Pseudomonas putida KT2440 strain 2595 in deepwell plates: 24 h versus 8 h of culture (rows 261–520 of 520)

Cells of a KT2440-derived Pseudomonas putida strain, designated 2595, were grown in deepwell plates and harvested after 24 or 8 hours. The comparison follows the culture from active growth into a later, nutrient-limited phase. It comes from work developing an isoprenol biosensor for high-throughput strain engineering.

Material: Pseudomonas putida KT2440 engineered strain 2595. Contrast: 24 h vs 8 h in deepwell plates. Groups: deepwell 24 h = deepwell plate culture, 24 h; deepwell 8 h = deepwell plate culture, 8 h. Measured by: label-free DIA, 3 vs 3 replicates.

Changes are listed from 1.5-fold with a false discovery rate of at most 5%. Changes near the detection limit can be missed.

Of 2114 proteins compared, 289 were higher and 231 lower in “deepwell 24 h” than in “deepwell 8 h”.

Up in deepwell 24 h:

| symbol | description | fold | q |
| --- | --- | --- | --- |
| pcaI | 3-oxoadipate CoA-transferase, subunit A | 3x | 0.02 |
| PP_1504 | Pilin assembly protein | 2.9x | 0.01 |
| PP_4602 | Transcriptional regulator, AraC family | 2.9x | 0.004 |
| PP_1814 | DUF2897 family protein | 2.8x | 0.002 |
| bkdA2 | 2-oxoisovalerate dehydrogenase, beta subunit | 2.8x | 0.02 |
| PP_4737 | D-lactate dehydrogenase, putative | 2.8x | 0.02 |
| PP_0382 | Carbon-nitrogen hydrolase family protein | 2.8x | 0.0002 |
| PP_2907 | DNA-binding response regulator | 2.8x | 0.02 |
| tpm | Thiopurine S-methyltransferase | 2.8x | 0.005 |
| PP_2021 | L-alpha-hydroxyglutaric acid gamma-lactonase | 2.7x | 0.02 |
| cioB | Ubiquinol oxidase subunit II, cyanide insensitive | 2.7x | 0.003 |
| pcaT | Dicarboxylate MFS transporter | 2.7x | 0.02 |
| PP_4620 | Fumarylacetoacetase | 2.7x | 2e-05 |
| PP_1695 | Sodium-solute symporter/sensory box histidine kinase/response regulator, putative | 2.7x | 0.008 |
| PP_3096 | Type VI secretion system baseplate subunit TssG | 2.6x | 0.01 |
| PP_4785 | Sel1 repeat family protein | 2.6x | 0.002 |
| PP_3968 | Histidine kinase | 2.6x | 0.02 |
| PP_3288 | Universal stress protein family | 2.6x | 0.0002 |
| glxR | 2-hydroxy-3-oxopropionate reductase | 2.6x | 0.01 |
| pqqE | PqqA peptide cyclase | 2.6x | 0.02 |
| PP_2200 | Damage-inducible protein DinB | 2.6x | 0.01 |
| PP_3765 | Transcriptional regulator MvaT, P16 subunit, putative | 2.6x | 7e-05 |
| PP_0743 | Conserved protein with NAD(P)-binding Rossmann-fold domain | 2.6x | 0.004 |
| PP_0215 | Response regulator | 2.6x | 0.001 |
| flgL | Flagellar hook-associated protein FlgL | 2.6x | 0.03 |
| lipB | Octanoyltransferase | 2.6x | 0.02 |
| PP_3081 | YbhB/YbcL family Raf kinase inhibitor-like protein | 2.5x | 0.05 |
| aceK | Isocitrate dehydrogenase kinase/phosphatase | 2.5x | 0.02 |
| PP_2491 | ThiJ/PfpI family protein | 2.5x | 0.001 |
| PP_1121 | OmpA family protein | 2.5x | 9e-05 |
| PP_2575 | Uncharacterized protein | 2.4x | 0.04 |
| PP_4065 | 3-methylcrotonyl-CoA carboxylase, beta subunit, putative | 2.4x | 0.002 |
| PP_4521 | Aerotaxis receptor, putative | 2.4x | 0.004 |
| PP_3089 | Type VI secretion system effector, Hcp1 family | 2.4x | 0.001 |
| bdhA | 3-hydroxybutyrate dehydrogenase | 2.4x | 0.0005 |
| PP_1661 | Dehydrogenase subunit, putative | 2.3x | 0.0008 |
| PP_2305 | PNPLA domain-containing protein | 2.3x | 0.05 |
| ndh | NADH dehydrogenase | 2.3x | 0.001 |
| PP_0064 | TPR domain protein | 2.3x | 0.01 |
| PP_3115 | ISPpu13, transposase Orf3 | 2.3x | 0.0008 |
| sda-2 | L-serine dehydratase, iron-sulfur-dependent, single chain form | 2.3x | 0.004 |
| PP_3569 | Quinate dehydrogenase (Pyrroloquinoline-quinone), putative | 2.3x | 0.001 |
| PP_3289 | Acetyltransferase, GNAT family | 2.3x | 0.02 |
| ivd | Isovaleryl-CoA dehydrogenase | 2.3x | 0.0001 |
| PP_4306 | S-adenosylmethionine-dependent methyltransferase domain-containing protein | 2.3x | 0.01 |
| fadA | 3-ketoacyl-CoA thiolase | 2.3x | 0.02 |
| PP_0711 | Hydrolase, isochorismatase family | 2.2x | 7e-05 |
| PP_5332 | Putative glucose-6-phosphate 1-epimerase | 2.2x | 0.03 |
| PP_4067 | Acetyl-CoA carboxylase, biotin carboxylase, putative | 2.2x | 0.0008 |
| PP_1849 | Uncharacterized protein | 2.2x | 0.009 |
| cioA | Ubiquinol oxidase subunit I, cyanide insensitive | 2.2x | 0.02 |
| PP_3611 | Uncharacterized protein | 2.2x | 7e-05 |
| phoQ | Histidine kinase | 2.2x | 0.02 |
| PP_4817 | MaoC domain protein | 2.1x | 0.0003 |
| PP_3093 | Type VI secretion system baseplate subunit TssK | 2.1x | 0.0007 |
| kdpD | Histidine kinase | 2.1x | 0.05 |
| fusB | Elongation factor G 2 | 2.1x | 0.0001 |
| glgE | Alpha-1,4-glucan:maltose-1-phosphate maltosyltransferase | 2.1x | 0.0001 |
| PP_1863 | Transcriptional regulator, LysR family | 2.1x | 0.03 |
| hglS | 2-oxoadipate dioxygenase/decarboxylase | 2.1x | 0.03 |
| PP_4059 | Trehalose synthase, putative | 2.1x | 0.0002 |
| fadAx | 3-ketoacyl-CoA thiolase | 2.1x | 0.001 |
| acsA2 | Acetyl-coenzyme A synthetase 2 | 2.1x | 0.0009 |
| PP_2247 | Endoribonuclease, putative | 2.1x | 0.007 |
| PP_1659 | Cytochrome C | 2x | 0.0008 |
| mqo3 | Probable malate:quinone oxidoreductase 3 | 2x | 0.004 |
| PP_3108 | Rhs-related protein | 2x | 0.0001 |
| PP_1660 | Sorbitol dehydrogenase | 2x | 0.01 |
| PP_1816 | Alcohol dehydrogenase, zinc-containing | 2x | 0.001 |
| pqqB | Coenzyme PQQ synthesis protein B | 2x | 0.001 |
| murD | UDP-N-acetylmuramoylalanine--D-glutamate ligase | 2x | 0.002 |
| PP_2959 | Alkyl hydroperoxide reductase AhpD | 2x | 0.02 |
| PP_4780 | Acyl-CoA dehydrogenase, putative | 2x | 0.004 |
| PP_4539 | Transcriptional regulator, LysR family | 2x | 0.002 |
| katG | Catalase-peroxidase | 2x | 2e-05 |
| glpD | Glycerol-3-phosphate dehydrogenase | 2x | 0.05 |
| PP_5120 | Aldehyde dehydrogenase | 2x | 0.002 |
| PP_0491 | Formate dehydrogenase, cytochrome b556 subunit | 1.9x | 0.002 |
| rsmH | Ribosomal RNA small subunit methyltransferase H | 1.9x | 0.001 |
| PP_3237 | Universal stress protein family | 1.9x | 0.02 |
| phhB | Pterin-4-alpha-carbinolamine dehydratase | 1.9x | 0.02 |
| PP_0482 | Ferroxidase | 1.9x | 0.001 |
| PP_1412 | Enoyl-CoA hydratase/isomerase family protein | 1.9x | 0.0004 |
| PP_2356 | Phytochrome family protein, putative | 1.9x | 0.002 |
| PP_2307 | CHAD domain-containing protein | 1.9x | 0.02 |
| ccoP-2 | Cbb3-type cytochrome c oxidase subunit | 1.9x | 0.0003 |
| PP_1057 | Transcriptional regulator, PadR family | 1.9x | 0.002 |
| PP_4981 | UPF0312 protein PP_4981 | 1.9x | 0.0002 |
| betA | Oxygen-dependent choline dehydrogenase | 1.9x | 0.001 |
| PP_0742 | Renalase | 1.9x | 0.004 |
| PP_0258 | LysM domain protein | 1.9x | 2e-05 |
| bfr | Ferroxidase | 1.9x | 0.0003 |
| PP_5175 | HlyD family secretion protein | 1.9x | 0.01 |
| PP_1635 | DNA-binding response regulator | 1.9x | 0.003 |
| PP_1893 | Acyl-CoA dehydrogenase, putative | 1.9x | 0.0003 |
| PP_2189 | DUF883 domain-containing protein | 1.9x | 0.0001 |
| PP_3232 | Acetyltransferase, GNAT family | 1.9x | 0.002 |
| acnA | Aconitate hydratase | 1.9x | 0.0002 |
| PP_5252 | Amidohydrolase 3 domain-containing protein | 1.9x | 0.002 |
| pprA | Alginate biosynthesis protein PprA | 1.9x | 0.001 |
| lldD | L-lactate dehydrogenase | 1.9x | 0.002 |
| PP_4931 | FAD dependent oxidoreductase domain-containing protein | 1.9x | 0.04 |
| PP_3019 | Carbon-nitrogen hydrolase family protein | 1.8x | 0.0007 |
| PP_4636 | Beta-ketothiolase | 1.8x | 0.0005 |
| icd | Isocitrate dehydrogenase | 1.8x | 0.0002 |
| PP_3622 | Isoquinoline 1-oxidoreductase, beta subunit, putative | 1.8x | 0.0007 |
| pqqC | Pyrroloquinoline-quinone synthase | 1.8x | 0.0001 |
| PP_0550 | NAD(P)-binding domain-containing protein | 1.8x | 0.0005 |
| PP_3127 | Exopolysaccharide transport protein, putative | 1.8x | 0.02 |
| PP_0426 | Membrane protein, putative | 1.8x | 0.05 |
| PP_3091 | ImcF-like family protein | 1.8x | 0.0003 |
| PP_4259 | Iron-sulfur cluster-binding protein | 1.8x | 0.0004 |
| PP_3099 | Uricase/urate oxidase | 1.8x | 9e-05 |
| murE | UDP-N-acetylmuramoyl-L-alanyl-D-glutamate--2,6-diaminopimelate ligase | 1.8x | 0.0005 |
| coq7 | 3-demethoxyubiquinol 3-hydroxylase | 1.7x | 0.008 |
| PP_3234 | Heat shock protein, HSP20 family | 1.7x | 0.0002 |
| PP_0581 | 3-oxoacyl-(Acyl-carrier-protein) reductase | 1.7x | 0.002 |
| gcvT | Aminomethyltransferase | 1.7x | 0.002 |
| PP_4692 | Aminotransferase, class I | 1.7x | 0.03 |
| PP_3431 | ThiJ/PfpI family protein | 1.7x | 0.0002 |
| PP_5174 | Efflux membrane fusion protein, RND family | 1.7x | 0.007 |
| PP_4314 | CENP-V/GFA domain-containing protein | 1.7x | 0.02 |
| PP_2105 | DUF883 domain-containing protein | 1.7x | 9e-05 |
| PP_2474 | Glutathione S-transferase family protein | 1.7x | 0.005 |
| ohr | Organic hydroperoxide resistance protein | 1.7x | 0.0004 |
| PP_0582 | Thiolase family protein | 1.7x | 0.005 |
| astE | Succinylglutamate desuccinylase | 1.7x | 0.001 |
| PP_0777 | Glutathione peroxidase | 1.7x | 0.01 |
| PP_3095 | Chaperone-associated ATPase, putative | 1.7x | 0.0003 |
| PP_3134 | Conserved domain protein | 1.7x | 0.007 |
| PP_3546 | Sensory box histidine kinase/response regulator | 1.7x | 0.007 |
| lpxA | Acyl-[acyl-carrier-protein]--UDP-N-acetylglucosamine O-acyltransferase | 1.7x | 0.01 |
| PP_0396 | UPF0229 protein PP_0396 | 1.7x | 0.0003 |
| murG | UDP-N-acetylglucosamine--N-acetylmuramyl-(pentapeptide) pyrophosphoryl-undecaprenol N-acetylglucosamine transferase | 1.7x | 0.005 |
| PP_4760 | Alcohol dehydrogenase, zinc-containing | 1.7x | 0.002 |
| PP_1510 | Carboxyvinyl-carboxyphosphonate phosphorylmutase, putative | 1.7x | 0.01 |
| PP_5210 | Alcohol dehydrogenase, zinc-containing | 1.7x | 0.004 |
| PP_5258 | Aldehyde dehydrogenase family protein | 1.6x | 0.009 |
| PP_5279 | (S)-ureidoglycine aminohydrolase cupin domain-containing protein | 1.6x | 0.002 |
| PP_1983 | Sensory box protein | 1.6x | 0.005 |
| ubiG | Ubiquinone biosynthesis O-methyltransferase | 1.6x | 0.0008 |
| PP_4364 | Anti-sigma F factor antagonist, putative | 1.6x | 0.0003 |
| PP_1852 | Oxidoreductase, short-chain dehydrogenase/reductase family | 1.6x | 0.006 |
| fleN | Site-determining protein | 1.6x | 0.02 |
| selD | Selenide, water dikinase | 1.6x | 0.005 |
| PP_4054 | DUF2934 domain-containing protein | 1.6x | 0.005 |
| PP_0202 | CBS domain protein | 1.6x | 0.005 |
| PP_2335 | Citrate synthase | 1.6x | 0.002 |
| PP_0395 | Type IV piliation protein | 1.6x | 0.0001 |
| phnA | PhnA protein | 1.6x | 0.03 |
| ppc | Phosphoenolpyruvate carboxylase | 1.6x | 0.0003 |
| PP_2345 | PepSY domain-containing protein | 1.6x | 0.03 |
| PP_4570 | Aspartyl/asparaginy/proline hydroxylase domain-containing protein | 1.6x | 0.0001 |
| PP_0712 | ADP/GDP-polyphosphate phosphotransferase | 1.6x | 0.007 |
| ttgC | Probable efflux pump outer membrane protein TtgC | 1.6x | 0.004 |
| PP_0368 | Acyl-CoA dehydrogenase, putative | 1.6x | 0.0004 |
| PP_5007 | Polyhydroxyalkanoate granule-associated protein GA2 | 1.6x | 0.0002 |
| PP_0397 | Protein kinase | 1.6x | 0.0001 |
| PP_0541 | Acetyltransferase, GNAT family | 1.6x | 0.0003 |
| PP_3754 | Beta-ketothiolase | 1.5x | 0.002 |
| ubiD | 3-octaprenyl-4-hydroxybenzoate carboxy-lyase | 1.5x | 0.03 |
| paaH | 3-hydroxybutyryl-CoA dehydrogenase | 1.5x | 0.003 |
| hyi | Hydroxypyruvate isomerase | 1.5x | 0.02 |
| PP_0299 | Uncharacterized protein | 1.5x | 0.01 |
| PP_2475 | Transcriptional regulator, TetR family | 1.5x | 0.03 |
| PP_3107 | DUF1795 domain-containing protein | 1.5x | 0.002 |
| murF | UDP-N-acetylmuramoyl-tripeptide--D-alanyl-D-alanine ligase | 1.5x | 0.0007 |
| PP_4975 | Long-chain acyl-CoA thioester hydrolase family protein | 1.5x | 0.0004 |
| PP_3100 | Type VI secretion protein | 1.5x | 0.02 |
| PP_3140 | Glycosyl transferase, group 2 family protein | 1.5x | 0.03 |
| PP_1874 | Glutathione peroxidase | 1.5x | 0.001 |
| glpK | Glycerol kinase | 1.5x | 0.04 |
| oprI | Outer membrane lipoprotein OprI | 1.5x | 0.002 |
| PP_1291 | PhoH family protein | 1.5x | 0.0003 |
| arcB | Ornithine carbamoyltransferase, catabolic | 1.5x | 0.0001 |
| PP_5278 | Aldehyde dehydrogenase family protein | 1.5x | 0.0006 |
| pcnB | Poly(A) polymerase I | 1.5x | 0.01 |
| pcaD | 3-oxoadipate enol-lactone hydrolase | 1.5x | 0.0004 |

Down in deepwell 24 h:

| gene name | description | fold | q |
| --- | --- | --- | --- |
| smc | Chromosome partition protein Smc | 2.7x | 0.02 |
| mexD | Multidrug efflux RND transporter MexD | 2.6x | 0.0001 |
| htpX | Protease HtpX | 2.6x | 0.01 |
| dnaE | DNA-directed DNA polymerase | 2.6x | 0.0008 |
| tauA | Taurine ABC transporter, periplasmic taurine-binding protein | 2.5x | 0.03 |
| rbsR | Ribose operon repressor | 2.5x | 0.01 |
| chev-2 | Chemotaxis protein CheV | 2.4x | 0.001 |
| aroE-1 | Shikimate dehydrogenase (NADP(+)) | 2.3x | 0.0009 |
| PP_1245 | SH3b domain-containing protein | 2.3x | 0.002 |
| cheA | Histidine kinase | 2.2x | 0.0001 |
| pstB2 | Phosphate import ATP-binding protein PstB 2 | 2.2x | 0.02 |
| PP_1099 | Cold-shock domain family protein | 2.2x | 0.0003 |
| PP_1779 | Lipopolysaccharide ABC export system, ATP-binding protein | 2.2x | 0.04 |
| arsC-2 | Arsenate reductase | 2.2x | 0.01 |
| PP_3691 | DNA helicase-related protein | 2.2x | 0.003 |
| braG | Branched-chain amino acid ABC transporter, ATP-binding protein | 2.1x | 0.02 |
| gmhA | Phosphoheptose isomerase | 2.1x | 0.001 |
| ptxS | HTH-type transcriptional regulator PtxS | 2.1x | 0.01 |
| PP_0870 | Glycine betaine/carnitine/choline ABC transporter, periplasmic binding protein, putative | 2.1x | 0.001 |
| PP_4859 | Transcriptional regulator, TetR family | 2.1x | 0.04 |
| oprJ | Outer membrane protein OprJ | 2.1x | 0.002 |
| hsdM | Type I restriction-modification system, M subunit | 2.1x | 0.002 |
| algC | Phosphomannomutase/phosphoglucomutase | 2x | 0.006 |
| ydiJ | D-2-hydroxyglutarate dehydrogenase | 2x | 0.007 |
| hsdS | Type I restriction-modification system, S subunit | 2x | 0.02 |
| opgG | Glucans biosynthesis protein G | 2x | 0.003 |
| mutS | DNA mismatch repair protein MutS | 2x | 0.002 |
| PP_2036 | Dihydrodipicolinate synthase, putative | 2x | 0.0003 |
| PP_1968 | Transcriptional regulator, TetR family | 2x | 0.04 |
| dsbC | Thiol:disulfide interchange protein DsbC | 2x | 0.04 |
| gnuK | Gluconokinase | 2x | 0.0003 |
| PP_1068 | Amino acid ABC transporter, ATP-binding protein | 1.9x | 0.01 |
| metN1 | Methionine import ATP-binding protein MetN 1 | 1.9x | 0.006 |
| thiC | Phosphomethylpyrimidine synthase | 1.9x | 0.0009 |
| PP_0245 | S1 RNA binding domain protein | 1.9x | 0.007 |
| PP_1201 | Bacterial virulence domain-containing protein | 1.9x | 0.03 |
| xanA | Phosphomannomutase | 1.9x | 0.003 |
| argC2 | N-acetyl-gamma-glutamyl-phosphate reductase 2 | 1.9x | 0.01 |
| dppA | Dipeptide ABC transporter, periplasmic dipeptide-binding protein | 1.8x | 0.005 |
| PP_5077 | SPOR domain-containing protein | 1.8x | 0.003 |
| selA | L-seryl-tRNA(Sec) selenium transferase | 1.8x | 0.0006 |
| PP_1658 | Nucleoprotein/polynucleotide-associated enzyme | 1.8x | 0.02 |
| PP_2131 | ABC transporter, ATP-binding protein | 1.8x | 0.002 |
| PP_3931 | Transporter, sodium/sulfate symporter family | 1.8x | 0.05 |
| PP_4985 | Ribosomal RNA small subunit methyltransferase E | 1.8x | 0.03 |
| ribF | Riboflavin biosynthesis protein | 1.8x | 0.03 |
| gshA | Glutamate--cysteine ligase | 1.7x | 0.02 |
| mqo1 | Probable malate:quinone oxidoreductase 1 | 1.7x | 0.0003 |
| PP_1236 | Glycine cleavage system transcriptional repressor, putative | 1.7x | 0.001 |
| PP_3785 | Uncharacterized protein | 1.7x | 0.001 |
| PP_0294 | Glycine betaine/L-proline ABC transporter, ATP-binding subunit | 1.7x | 0.04 |
| ccoP-1 | Cbb3-type cytochrome c oxidase subunit | 1.7x | 0.0003 |
| PP_3706 | ATP-grasp fold RimK-type domain-containing protein | 1.7x | 0.02 |
| nrdA | Ribonucleoside-diphosphate reductase | 1.7x | 0.0001 |
| htpG | Chaperone protein HtpG | 1.7x | 0.0003 |
| hflX | GTPase HflX | 1.7x | 0.003 |
| rpmF | Large ribosomal subunit protein bL32 | 1.7x | 0.002 |
| PP_0868 | Glycine betaine/carnitine/choline ABC transporter, ATP-binding protein, putative | 1.6x | 0.002 |
| ccoO-1 | Cytochrome c oxidase, cbb3-type, subunit II | 1.6x | 0.003 |
| sbcC | Exonuclease SbcC | 1.6x | 0.004 |
| lon-2 | Lon protease | 1.6x | 0.0003 |
| PP_0658 | Homocysteine S-methyltransferase family protein | 1.6x | 0.01 |
| PP_0181 | TIGR02647 family protein | 1.6x | 0.002 |
| trmJ | tRNA (cytidine/uridine-2'-O-)-methyltransferase TrmJ | 1.6x | 0.02 |
| PP_0019 | Uncharacterized protein | 1.6x | 0.02 |
| ampC | Beta-lactamase | 1.6x | 0.03 |
| purH | Bifunctional purine biosynthesis protein PurH | 1.6x | 0.0007 |
| PP_0586 | Heavy metal translocating P-type ATPase | 1.6x | 0.002 |
| ccoN-1 | Cytochrome c oxidase, cbb3-type, subunit I | 1.6x | 0.006 |
| hpf | Ribosome hibernation promoting factor | 1.6x | 0.0006 |
| PP_1617 | Esterase, putative | 1.5x | 0.02 |
| PP_5024 | Amino acid ABC transporter, periplasmic amino acid-binding protein | 1.5x | 0.006 |
| csdA | Probable cysteine desulfurase | 1.5x | 0.02 |
| PP_1119 | UPF0225 protein PP_1119 | 1.5x | 0.05 |
| PP_4308 | Transcriptional regulator, AsnC family | 1.5x | 0.03 |
| fpr | Ferredoxin--NADP reductase | 1.5x | 0.0001 |
| PP_1987 | Methlytransferase, UbiE/COQ5 family | 1.5x | 0.006 |
| PP_1790 | Acylneuraminate cytidylyltransferase, putative | 1.5x | 0.04 |
| pcm | Protein-L-isoaspartate O-methyltransferase | 1.5x | 0.04 |
| omlA | Outer membrane protein assembly factor BamE | 1.5x | 0.006 |
| hemN | Coproporphyrinogen-III oxidase | 1.5x | 0.001 |
| rpsS | Small ribosomal subunit protein uS19 | 1.5x | 0.001 |